== Energy-coupling factor transporter ATP-binding protein EcfA2 (ecfAB) in Bacillus subtilis ==

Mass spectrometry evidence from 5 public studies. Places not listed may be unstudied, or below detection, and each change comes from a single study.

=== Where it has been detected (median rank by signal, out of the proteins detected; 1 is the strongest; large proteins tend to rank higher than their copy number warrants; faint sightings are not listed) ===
• pellicle biofilm — #1100 of 2500 (1 study)
• spores — #950 of 1800 (1 study)
• cultured cells — #1100 of 1800 (2 studies, 1100 to 1200)

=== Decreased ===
• Bacillus subtilis PY79 wild-type cells; 3% ethanol (60 min) vs untreated: 2.2-fold (n=3)
• Bacillus subtilis PY79 cells with clean deletion of rsbRA-rsbS and all other stressosome components; 3% ethanol (60 min) vs untreated, in stressosome deletion strain: 1.9-fold (n=3)